mif-2 MIF-like protein mif-2, Caenorhabditis elegans

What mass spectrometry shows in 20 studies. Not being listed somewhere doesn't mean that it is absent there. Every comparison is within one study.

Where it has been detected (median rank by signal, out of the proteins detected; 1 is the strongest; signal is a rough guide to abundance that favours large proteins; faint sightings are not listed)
- whole organism: #580 of 3800 (7 studies, 51 to 1700)
- L4 larva: #630 of 3800 (2 studies, 460 to 800)
- gravid adult: #610 of 3400 (1 study)
- dauer larva: #640 of 3100 (1 study)
- larva: #910 of 3300 (1 study)
- whole body: #1500 of 5100 (5 studies, 320 to 2500)
- whole animal: #1600 of 5500 (2 studies, 1100 to 2200)
- young adult: #1900 of 5200 (2 studies, 1300 to 2400)

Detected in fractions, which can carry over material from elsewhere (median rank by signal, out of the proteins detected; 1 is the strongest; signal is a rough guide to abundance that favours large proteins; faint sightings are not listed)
- whole-animal lysate, soluble fraction: #600 of 4000 (1 study)
- whole-animal lysate, insoluble fraction: #500 of 2700 (1 study)
- L4 larva, mitochondria: #1400 of 5900 (1 study)

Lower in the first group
- day 6 vs day 0, wild type [insoluble protein aggregates from Caenorhabditis elegans]: 1.6-fold (n=3)
- added Sip1 vs no added chaperone [insoluble fraction of lysate from non-synchronized hsp-17 deletion Caenorhabditis elegans heated at 37 °C]: 2.6-fold (n=4)
- day 5 vs day 1 of adulthood, wild type [whole adult C. elegans worms]: 2.1-fold (n=4)
- daf-2(e1370) vs wild type, both at day 15 of adulthood [whole adult C. elegans worms]: 4.1-fold (n=4)
- ncl-1 RNAi vs control RNAi at adult day 2 [whole adult Caenorhabditis elegans worms fed E. coli HT115]: 1.8-fold (n=5)
- ncl-1 RNAi vs control RNAi at adult day 6 [whole adult Caenorhabditis elegans worms fed E. coli HT115]: 1.5-fold (n=5)
- adult day 12 vs adult day 2, both control RNAi [whole adult Caenorhabditis elegans worms fed E. coli HT115]: 1.7-fold (n=5)
- 200 µg/mL silica nanoparticles vs water mock control [whole 4-day-old adult Caenorhabditis elegans EG1285 unc-47p::GFP GABAergic reporter worms]: 1.6-fold (n=6)